# Felis catus ADPRS, ADP-ribosylserine hydrolase

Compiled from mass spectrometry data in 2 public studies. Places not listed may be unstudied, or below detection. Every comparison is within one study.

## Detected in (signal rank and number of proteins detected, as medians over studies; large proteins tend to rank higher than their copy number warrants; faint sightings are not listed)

- connective tissue: no. 340 of 1800 (1 study)
- skeletal muscle: no. 720 of 2100 (1 study)
- oocytes: no. 970 of 3200 (1 study)